**Mus musculus Tstd1, Thiosulfate sulfurtransferase (rhodanese)-like domain containing 1**

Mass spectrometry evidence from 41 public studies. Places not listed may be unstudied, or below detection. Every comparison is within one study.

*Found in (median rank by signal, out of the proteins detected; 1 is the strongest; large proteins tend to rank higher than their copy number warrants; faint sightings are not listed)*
- intestinal crypts: rank 110 of 4100 (1 study)
- intestinal epithelial cells: rank 630 of 7300 (1 study)
- proximal colon: rank 890 of 5900 (1 study)
- distal colon: rank 910 of 6000 (1 study)
- intestine: rank 1600 of 7800 (2 studies, 1000 to 2200)
- olfactory bulb: rank 1500 of 3600 (1 study)
- colon: rank 1500 of 3400 (5 studies, 1200 to 2000)
- stomach: rank 2400 of 7700 (1 study)
- colonic mucus: rank 1100 of 1500 (1 study)
- large intestine: rank 2400 of 7300 (1 study)
- ileum: rank 2300 of 6100 (1 study)
- liver: rank 2500 of 5600 (28 studies, middle half 1700 to 3000)
- kidney: rank 3700 of 7900 (3 studies, 2800 to 6600)
- kidney tubules: rank 4100 of 6600 (1 study)

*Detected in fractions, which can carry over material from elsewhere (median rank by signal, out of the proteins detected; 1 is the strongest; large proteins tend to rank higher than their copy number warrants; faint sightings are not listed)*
- liver, mitochondria: rank 500 of 2000 (1 study)

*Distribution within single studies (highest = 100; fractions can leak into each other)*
- liver 100, kidney 51, brain 23

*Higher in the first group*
- kidney of C57BL/6J mice | 4 weeks vs 1 week of age | 9.9× (n=10)

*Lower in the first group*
- liver of C57BL/6J mice | 4 weeks vs 1 week of age | 6.4× (n=10)

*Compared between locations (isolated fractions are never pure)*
- Mus musculus nuclear extract | kidney vs liver, ZT7 | 2.5× higher (n=3)
- Mus musculus | liver vs brain | 4.2× higher (n=2)